**NCOA5 – Nuclear receptor coactivator 5, Sus scrofa**

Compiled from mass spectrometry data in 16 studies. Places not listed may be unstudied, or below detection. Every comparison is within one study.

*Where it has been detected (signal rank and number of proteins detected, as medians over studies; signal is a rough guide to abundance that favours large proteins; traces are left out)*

pancreatic ductal organoids — #1700 of 8300 (1 study)
endometrium — #1400 of 5100 (1 study)
granulosa cells — #1500 of 3700 (2 studies, 960 to 2100)
pancreas — #2300 of 6500 (2 studies, 2200 to 2500)
peripheral blood mononuclear cells — #1600 of 2800 (1 study)
lung — #2100 of 4600 (1 study)
lung — #2300 of 4200 (2 studies, 1400 to 3100)
longissimus dorsi muscle — #2700 of 5100 (1 study)
jejunum — #2400 of 3500 (1 study)
anterior pituitary cells — #3500 of 6400 (1 study)
liver — #3400 of 5600 (1 study)
right ventricle — #3500 of 5000 (1 study)
pituitary gland — #4000 of 6400 (1 study)

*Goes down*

longissimus dorsi muscle of large-body Lijiang pigs | 6 months vs 0 months old, large-body Lijiang pigs | 2.5-fold (n=3)
longissimus dorsi muscle of small-body Lijiang pigs | 6 months vs 0 months old, small-body Lijiang pigs | 1.7-fold (n=3)